**Acetylcholine, serotonin, dopamine metabolites and adenosine in kidneys of untreated female ChAT(BAC)-EGFP mice**

These transgenic mice carry a bacterial artificial chromosome in which enhanced green fluorescent protein is driven by the regulatory elements of choline acetyltransferase (ChAT), the only enzyme that makes acetylcholine. The study induced ChAT in a model of kidney inflammation to ask whether cholinergic signalling protects the kidney. These kidneys come from untreated control females, and a small targeted panel of neurotransmitter-related compounds was measured.

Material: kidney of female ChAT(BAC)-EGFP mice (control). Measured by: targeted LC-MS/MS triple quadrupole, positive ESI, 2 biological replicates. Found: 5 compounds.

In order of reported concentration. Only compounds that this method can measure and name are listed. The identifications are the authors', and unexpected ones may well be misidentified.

Adenosine; 5-Hydroxyindoleacetic acid; Acetylcholine; Serotonin; 3-Methoxytyramine.

Adenosine leads by a wide margin. The serotonin breakdown product 5-hydroxyindoleacetic acid exceeds serotonin itself more than tenfold, and acetylcholine is measurable in kidney tissue.